== cubn, Cubilin in Danio rerio ==

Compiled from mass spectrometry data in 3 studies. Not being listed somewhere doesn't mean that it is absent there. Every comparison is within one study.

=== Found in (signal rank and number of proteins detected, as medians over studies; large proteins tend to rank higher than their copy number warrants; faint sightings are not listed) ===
• gastrointestinal tract; no. 17 of 1700 (1 study)
• gut; no. 84 of 480 (1 study)
• larval trunk; no. 3900 of 5700 (1 study)